# AT5g11480/F15N18_70 (ENGB-2) in Arabidopsis thaliana

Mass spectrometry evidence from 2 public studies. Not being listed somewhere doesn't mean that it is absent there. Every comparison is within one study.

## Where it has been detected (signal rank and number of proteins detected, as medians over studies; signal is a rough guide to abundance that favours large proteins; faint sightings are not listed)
- whole plant	rank 2500 of 10000 (1 study)

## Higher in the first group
- imbibed (48 h) vs after-ripened seeds, monosomal fraction, in seeds of Arabidopsis thaliana accession Col-0: quantified only in Col IM mono (n=3)

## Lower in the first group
- Cvi-0 vs Col-0, imbibed seeds, monosomal fraction, in seeds of Arabidopsis thaliana accession Cvi-0 vs seeds of Arabidopsis thaliana accession Col-0: 11x (n=3)